TG 22:2_38:8

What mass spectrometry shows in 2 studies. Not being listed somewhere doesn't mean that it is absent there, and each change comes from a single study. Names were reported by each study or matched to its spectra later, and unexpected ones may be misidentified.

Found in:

liver (Mus musculus) | 1 study
liver tumor (Mus musculus) | 1 study

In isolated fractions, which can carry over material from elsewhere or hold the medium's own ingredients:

SH-SY5Y cells, endolysosomes (Homo sapiens) | 1 study